## Alg13 UDP-N-acetylglucosamine transferase subunit ALG13 in Mus musculus [Q9D8C3]

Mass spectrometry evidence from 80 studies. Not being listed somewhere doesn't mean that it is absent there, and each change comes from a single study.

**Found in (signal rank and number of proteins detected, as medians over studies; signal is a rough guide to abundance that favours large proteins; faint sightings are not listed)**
* mini-oocytes: #830 of 6000 (1 study)
* small intestine: #970 of 6900 (1 study)
* oocytes: #790 of 3600 (4 studies, 260 to 1700)
* full-grown oocytes: #1200 of 3800 (2 studies, 1100 to 1300)
* pluripotent stem cells: #1700 of 7000 (1 study)
* mast cells: #2200 of 6600 (1 study)
* embryonic stem cells: #2300 of 5000 (21 studies, middle half 1700 to 2800)
* left ventricle: #2400 of 4800 (1 study)
* gastruloids: #2500 of 5000 (1 study)
* MII oocytes: #2600 of 5200 (3 studies, 1600 to 3200)
* lung adenocarcinoma cells: #2900 of 5500 (1 study)
* astrocytes: #3200 of 6800 (2 studies, 3100 to 3400)
* right ventricle: #2900 of 4900 (1 study)
* blastocyst: #3000 of 5100 (2 studies, 2600 to 3400)
* spinal cord macrophages: #3900 of 8400 (1 study)
* cardiomyocytes: #3300 of 5800 (2 studies, 2600 to 3900)
* late 1-cell embryo: #3300 of 5200 (2 studies, 3000 to 3600)
* colon epithelial cells: #3200 of 4700 (1 study)
* kidney: #4000 of 7000 (2 studies, 2900 to 5100)
* microglia: #4000 of 7000 (5 studies, 3500 to 6700)
* neural retina: #3500 of 5300 (1 study)
* testis: #4800 of 9500 (2 studies, 4700 to 4900)
* CGR8 cells: #3900 of 6000 (1 study)
* liver: #4400 of 7200 (9 studies, middle half 3500 to 5000)
* gonadal white adipocytes: #4500 of 7600 (1 study)
* BV-2 cells: #4700 of 8100 (1 study)
* cultured microglia: #4500 of 7000 (1 study)
* MH22a cells: #4300 of 6300 (1 study)
* kidney tubules: #4500 of 6600 (1 study)
* round spermatids: #4600 of 7000 (1 study)
* spinal cord stem cell cultures: #5000 of 7700 (1 study)
* brain endothelial cells: #4900 of 7200 (1 study)
* B16-F10 cells: #5100 of 7400 (1 study)
* embryonic fibroblasts: #5500 of 8000 (2 studies, 4900 to 6200)

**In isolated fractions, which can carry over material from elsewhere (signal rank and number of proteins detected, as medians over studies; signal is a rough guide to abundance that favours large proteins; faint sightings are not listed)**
* pluripotent stem cells, chromatin: #1200 of 5600 (1 study)

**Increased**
* cytotoxic CD8+ T cells (CTL) generated in culture from P14 TCR-transgenic mouse lymphocytes; TCR restimulation (4 h) vs unstimulated: quantified only in TCR 4 h (n=3)
* cultured early preimplantation embryos of mice; cycloheximide (12 h) vs untreated (12 h): 2.3-fold (n=2)
* oocyte-like cells (mini-oocytes) induced in culture from mouse embryonic stem cells vs fully grown oocytes collected from ovaries of mice; 4F mini-oocytes (day 21) vs in vivo fully grown oocytes: 2.1-fold (n=3)
* neural stem cells differentiated in culture from mouse E14 embryonic stem cells; Mettl9 knockout vs wild type: 1.7-fold (n=3)
* subcutaneous white adipose tissue of male C57BL/6J mice; cold (5 °C) vs thermoneutral (30 °C), 3 weeks: 1.5-fold (n=5)

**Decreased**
* blastocysts from C57BL/6J female x PWK/PhJ male mice, cultured in vitro from 8-cell embryos vs full-grown oocytes of C57BL/6J female mice; blastocyst vs full-grown oocyte: 5.7-fold (n=2)
* C2C12 mouse myotubes; T-cadherin siRNA vs control siRNA: 1.9-fold (n=4)
* primary CD4+ T cells from mice transduced with an empty vector; CD3/CD28 activation for 48 h vs non-stimulated, empty vector: 1.6-fold (n=4)
* mouse embryonic fibroblasts and early iPSC colonies during reprogramming with Yamanaka factors; day 3 vs day 0 of reprogramming, wild-type: 2.8-fold (n=3)
* cultured early preimplantation embryos of mice; untreated culture for 12 h vs 0 h: 2.3-fold (n=2)
* mouse embryonic stem cells (E14TG2a) differentiated towards epiblast-like cells; 24 h of epiblast-like cell induction vs untreated: 1.9-fold (n=4)
* mouse embryonic stem cells (E14TG2a) differentiated towards epiblast-like cells; 48 h of epiblast-like cell induction vs untreated: 2.5-fold (n=4)
* mouse embryonic stem cells (E14TG2a) differentiated towards epiblast-like cells; 72 h of epiblast-like cell induction vs untreated: 3.7-fold (n=4)
* mouse E14Tg2a embryonic stem cells; serum/LIF steady state vs 2iL ground state: 3.1-fold (n=3)
* mouse E14Tg2a embryonic stem cells; epiblast-like stem cells (72 h) vs 2iL ground state: 2.9-fold (n=3)
* mouse E14Tg2a embryonic stem cells; 2iL to serum/LIF for 1 day vs 2iL: 6.1-fold (n=3)
* mouse E14Tg2a embryonic stem cells; 2iL to serum/LIF for 3 days vs 2iL: 2.6-fold (n=3); this study has 2 more such comparisons
* epiblast-like cells differentiated for 48 h from mouse J1 embryonic stem cells vs naive mouse J1 embryonic stem cells cultured in 2i/LIF; epiblast-like cells (48 h differentiation) vs naive embryonic stem cells, both wild type: 3.1-fold (n=3)
* mouse EPP2 pancreatic cancer cells with doxycycline-induced Cas9; Elp3 knockout vs control, both DMSO: 2-fold (n=5)
* mouse EPP2 pancreatic cancer cells with doxycycline-induced Cas9; Ctu1 knockout vs control, both with 50 nM rapamycin: 1.8-fold (n=5)
* mouse EPP2 pancreatic cancer cells with doxycycline-induced Cas9; Elp3 knockout vs control, both with 50 nM rapamycin: 1.9-fold (n=5)
* mouse EPP2 pancreatic cancer cells with doxycycline-induced Cas9; 50 nM rapamycin (40 h) vs DMSO in Ctu1 knockout cells: 1.8-fold (n=5)
* mouse embryonic stem cell-derived gastruloids; 48 h vs 0 h: 1.7-fold (n=3)
* mouse embryonic stem cell-derived gastruloids; 96 h vs 0 h: 2.1-fold (n=3)
* mouse embryonic stem cell-derived gastruloids; 120 h vs 0 h: 3.3-fold (n=3)
* livers of adult female mice after 24 h fasting; hepatocyte Tsc1 knockout with RagA GTP vs wild type: 1.4-fold (n=4)
* cultured primary mouse mast cells; IgE and IL-33 vs untreated: 2.7-fold (n=4)
* cultured primary mouse mast cells; IL-4 and IL-33 vs untreated: 2.6-fold (n=4)
* cultured primary mouse mast cells; IgE, IL-4 and IL-33 vs untreated: 1.9-fold (n=4)
* oocytes isolated from mouse ovaries; postnatal day 15 vs day 10: 2.4-fold (n=6)
* right ventricle of adult mice; chronic hypoxia vs standard chow diet (normoxia): quantified only in RV chow (n=4)
* sorted male germ cells from mouse testis; early pachytene vs zygotene spermatocytes: 1.7-fold (n=3)

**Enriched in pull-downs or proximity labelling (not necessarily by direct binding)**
* anti-FLAG pull-downs from Eif4a2-knockout mouse embryonic stem cells; FLAG-Eif4a2 isoform 1 pull-down vs empty FLAG vector: 190-fold (n=3)
* anti-FLAG pull-downs from Eif4a2-knockout mouse embryonic stem cells; FLAG-Eif4a2 PTC pull-down vs empty FLAG vector: 34-fold (n=3)
* anti-KLF5 and control IgG immunoprecipitations from mouse E14 embryonic stem cells; KLF5 antibody pull-down vs IgG control: quantified only in ESC KLF5 (n=3)
* co-immunoprecipitations from mouse N2A cells expressing HA-tagged human SFPQ variants or empty vector; wild-type SFPQ pull-down vs empty vector: 2.2-fold (n=4)
* co-immunoprecipitations from mouse N2A cells expressing HA-tagged human SFPQ variants or empty vector; altSFPQ pull-down vs empty vector: 3.1-fold (n=4)
* co-immunoprecipitations from mouse N2A cells expressing HA-tagged human SFPQ variants or empty vector; NLS-truncated SFPQ pull-down vs empty vector: 2.8-fold (n=4)
* co-immunoprecipitations from mouse N2A cells expressing HA-tagged human SFPQ variants or empty vector; wild-type SFPQ pull-down vs empty vector, both under oxidative stress: 2.1-fold (n=4)
* co-immunoprecipitations from mouse N2A cells expressing HA-tagged human SFPQ variants or empty vector; NLS-truncated SFPQ pull-down vs empty vector, both under oxidative stress: 2.4-fold (n=4)
* anti-KLF5 and control IgG immunoprecipitations from mouse trophoblast stem cells; KLF5 antibody pull-down vs IgG control: quantified only in TSC KLF5 (n=3)

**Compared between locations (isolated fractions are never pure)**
* FACS-sorted cells from mouse embryonic stem cell-derived gastruloids; BFP-positive vs reporter-negative cells: 8.9-fold higher (n=3)

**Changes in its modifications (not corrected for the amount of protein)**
* S440 phosphorylation (Q9D8C3): Erk1-knockout, Erk2-null mouse embryonic stem cells expressing analogue-sensitive Erk2 Q103A and inducible cRAF-ErT2; 4OHT induction of cRAF-ErT2 (2 h) vs non-induced, both with DMSO: 1.5-fold higher (n=3)
* S440 phosphorylation (Q9D8C3): Erk1-knockout, Erk2-null mouse embryonic stem cells expressing analogue-sensitive Erk2 Q103A and inducible cRAF-ErT2; 1-NM-PP1 vs DMSO pretreatment, both with 4OHT induction: 1.6-fold lower (n=3)